Title: Mus musculus Spmip9 Protein SPMIP9 [Q9DAG4]

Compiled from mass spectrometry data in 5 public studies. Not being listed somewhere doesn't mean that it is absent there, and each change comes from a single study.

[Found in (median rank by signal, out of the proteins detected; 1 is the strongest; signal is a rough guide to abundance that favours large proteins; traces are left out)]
- sperm: #1500 of 4600 (2 studies, 990 to 2100)
- testis: #4100 of 8400 (1 study)

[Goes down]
- Tmem232 knockout vs wild type — sperm from the cauda epididymis of 8-week-old male mice — 2.3× (n=3)
- Mov10l1 conditional knockout vs littermate control — testes of adult mice — quantified only in Control (n=5)